**TG 18:0_34:3**

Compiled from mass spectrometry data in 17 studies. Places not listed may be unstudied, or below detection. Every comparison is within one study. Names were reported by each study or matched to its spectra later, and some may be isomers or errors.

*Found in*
  blood plasma (Homo sapiens): 4 studies
  liver (Mus musculus): 2 studies
  blood serum (Bos taurus): 1 study
  blood serum (Homo sapiens): 1 study
  umbilical cord blood plasma (Homo sapiens): 1 study
  MCF-7 cells (Homo sapiens): 1 study
  T-47D cells (Homo sapiens): 1 study
  feces (Homo sapiens): 1 study
  A549 cells (Homo sapiens): 1 study
  bone marrow-derived macrophages (Mus musculus): 1 study
  liver tumor (Mus musculus): 1 study
  blood plasma (Mus musculus): 1 study
  white adipose tissue (Myotis lucifugus): 1 study
  liver (Rattus norvegicus): 1 study

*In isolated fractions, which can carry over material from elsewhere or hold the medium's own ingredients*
  SH-SY5Y cells, endolysosomes (Homo sapiens): 1 study

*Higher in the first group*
  plasma of mice bearing A375 human melanoma xenografts; long-chain triglyceride ketogenic diet vs control diet: 3.9x (n=11)
  plasma of mice bearing A375 human melanoma xenografts; LCT-MCT ketogenic diet vs control diet: 3.9x (n=10)
  plasma of mice bearing WM3000 human melanoma xenografts; long-chain triglyceride ketogenic diet vs control diet: 7.3x (n=12)
  plasma of mice bearing WM3000 human melanoma xenografts; LCT-MCT ketogenic diet vs control diet: 6.2x (n=12); this study has 2 more such comparisons
  bone marrow-derived macrophages from male C57BL/6J mice; acetylated LDL preload vs untreated: 23x (n=4)
  bone marrow-derived macrophages from male C57BL/6J mice; TLR3 ligand (48 h) vs untreated: 16x (n=4)
  bone marrow-derived macrophages from male C57BL/6J mice; TLR4 ligand (48 h) vs untreated: 28x (n=4)
  bone marrow-derived macrophages from male C57BL/6J mice; TLR7 ligand (48 h) vs untreated: 2x (n=4); this study has 6 more such comparisons
  bone marrow-derived macrophages differentiated in culture from C57BL/6J mice; TLR3 ligand (24 h) vs untreated: 2.4x (n=4)
  bone marrow-derived macrophages differentiated in culture from C57BL/6J mice; TLR4 ligand (24 h) vs untreated: 1.9x (n=4)
  bone marrow-derived macrophages from C57BL/6J mice, wild-type; interferon-gamma vs untreated: 1.6x (n=4)
  bone marrow-derived macrophages from C57BL/6J mice, wild-type; TLR3 ligand vs untreated: 7.3x (n=4)
  bone marrow-derived macrophages from C57BL/6J mice, wild-type; TLR4 ligand vs untreated: 3.4x (n=4)
  bone marrow-derived macrophages from C57BL/6J mice, wild-type; TLR4 ligand plus interferon-gamma vs untreated: 12x (n=4); this study has 2 more such comparisons
  liver of adult male C57BL/6N mice; high fat diet vs control diet, both PBS injected: 5.4x (n=4)
  human MCF-7 breast cancer cells; giredestrant (1 nM, 7 days) vs DMSO: 2.5x (n=4)
  human MCF-7 breast cancer cells; palbociclib (200 nM, 7 days) vs DMSO: 2x (n=4)
  human MCF-7 breast cancer cells; giredestrant plus palbociclib (7 days) vs DMSO: 8.2x (n=4)